cisd1, CDGSH iron sulfur domain 1 in Danio rerio

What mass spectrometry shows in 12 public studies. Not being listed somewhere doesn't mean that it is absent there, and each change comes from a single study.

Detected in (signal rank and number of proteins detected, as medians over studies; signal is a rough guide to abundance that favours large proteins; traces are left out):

  atrium — rank 390 of 5300 (1 study)
  ventricle — rank 450 of 5000 (1 study)
  larval trunk — rank 570 of 5700 (1 study)
  telencephalon — rank 270 of 700 (1 study)
  embryo — rank 720 of 3800 (1 study)
  liver — rank 880 of 5200 (1 study)
  medulla oblongata — rank 340 of 580 (1 study)
  heart — rank 500 of 1200 (1 study)
  endothelial cells — rank 640 of 2000 (1 study)
  tectum and habenula — rank 390 of 720 (1 study)
  heart atrium — rank 450 of 830 (1 study)
  sperm — rank 1500 of 4700 (1 study)
  eye — rank 1300 of 2700 (1 study)
  PAC2 cells — rank 2900 of 6400 (1 study)

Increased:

  day 14 (stationary phase) vs day 8 (exponential phase) [zebrafish PAC2 embryonic cell line cultured cells]: 2.2× (n=4)
  day 28 (late stationary phase) vs day 4 (early exponential phase) [zebrafish PAC2 embryonic cell line cultured cells]: 1.8× (n=3)

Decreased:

  eif2b3 knockout vs wild type [deyolked whole zebrafish larvae]: 1.6× (n=3)